Ixodes ricinus Putative 2-oxoglutarate dehydrogenase e1 subunit (V5I1X1)

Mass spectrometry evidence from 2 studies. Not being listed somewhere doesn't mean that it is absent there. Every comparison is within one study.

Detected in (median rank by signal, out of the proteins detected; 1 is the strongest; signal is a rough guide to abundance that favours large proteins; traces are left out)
  midgut — rank 470 of 1100 (1 study)

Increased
  two days of feeding vs unfed — midgut of Ixodes ricinus nymphs — 3.2x (n=3)
  fully fed vs unfed — midgut of Ixodes ricinus nymphs — 9.3x (n=3)